Mus musculus P04945, Ig kappa chain V-VI region NQ2-6.1

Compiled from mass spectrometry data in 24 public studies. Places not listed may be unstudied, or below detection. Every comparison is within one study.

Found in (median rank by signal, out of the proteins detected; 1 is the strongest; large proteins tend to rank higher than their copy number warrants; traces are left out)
  ascites	no. 110 of 1500 (2 studies, 83 to 130)
  blood serum	no. 140 of 350 (3 studies, 90 to 150)
  blood plasma	no. 180 of 490 (7 studies, 56 to 370)
  bloodstream-form parasites (Trypanosoma brucei brucei with Mus musculus)	no. 890 of 5300 (1 study)
  subcutaneous white adipose tissue	no. 1600 of 6900 (2 studies, 1300 to 1800)
  brown adipose tissue	no. 2000 of 6000 (2 studies, 1800 to 2200)
  kidney	no. 3500 of 6700 (2 studies, 2900 to 4200)
  lung	no. 4100 of 8800 (2 studies, 2900 to 5400)
  liver	no. 4000 of 6500 (5 studies, 3700 to 4600)

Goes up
  blood plasma of C57BL/6 (Black) mice; 12 days after Trypanosoma brucei brucei infection vs before infection, in control Black mice: 17-fold (n=3)
  blood plasma of haptoglobin-knockout mice; 12 days after Trypanosoma brucei brucei infection vs before infection, in haptoglobin-knockout mice: 70-fold (n=3)
  liver of male C57BL/6 mice; NPLC0393 vs no NPLC0393, both with CCl4: 1.6-fold (n=3)
  lung of adult C57BL/6J mice; bleomycin (21 days) vs PBS, in wild type: 2.1-fold (n=3)
  back skin of adult mice; imiquimod with vehicle gel vs vehicle gel only: 13-fold (n=6)

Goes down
  primary B cells from mouse lymph nodes; activated vs naive: 2.6-fold (n=3)
  B cells purified from lymph nodes of adult C57BL/6 mice; anti-CD40 + IL-4 (40 h) vs naive: 1.5-fold (n=3)
  B cells purified from lymph nodes of adult C57BL/6 mice; anti-IgM + anti-CD40 + IL-4 (40 h) vs naive: 3-fold (n=3)
  B cells purified from lymph nodes of adult C57BL/6 mice; anti-IgM + IL-4 (40 h) vs naive: 3-fold (n=3)
  lung of adult C57BL/6J mice; Adh5 knockout vs wild type, both bleomycin-treated: 2.1-fold (n=3)
  back skin of adult mice; zileuton vs vehicle gel, both with imiquimod: 1.5-fold (n=6)